# CTR86, Ataxin-10 homolog, Saccharomyces cerevisiae

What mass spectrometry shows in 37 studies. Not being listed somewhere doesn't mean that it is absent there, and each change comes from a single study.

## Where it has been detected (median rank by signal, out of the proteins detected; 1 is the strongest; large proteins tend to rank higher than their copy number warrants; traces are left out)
- cultured cells; no. 1900 of 3800 (34 studies, middle half 1600 to 2200)

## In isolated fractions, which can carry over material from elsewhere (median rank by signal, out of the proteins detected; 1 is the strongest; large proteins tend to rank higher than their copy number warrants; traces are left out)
- cultured cells, cytosol; no. 450 of 2600 (1 study)
- cultured cells, ribosomes; no. 510 of 1900 (1 study)

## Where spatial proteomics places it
- cytosol; yeast cells

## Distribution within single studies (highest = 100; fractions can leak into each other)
- fractions of cultured cells: cytosol 100, 12,000 g pellet 10, 3,000 g pellet 6, 6,000 g pellet 4, down to 1,000 g pellet 3

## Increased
- oleate vs glucose as carbon source — whole cells of Saccharomyces cerevisiae strain BY4741 — 1.9-fold (n=4)

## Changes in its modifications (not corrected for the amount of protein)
- S559 phosphorylation (P25355): nitrogen starvation vs exponential growth, wild type — Saccharomyces cerevisiae wild-type cells grown in synthetic dextrose complete medium — 1.5-fold higher (n=6)
- S559 phosphorylation (P25355): starvation vs exponential growth — Saccharomyces cerevisiae BY4741 cells — 1.9-fold higher (n=2)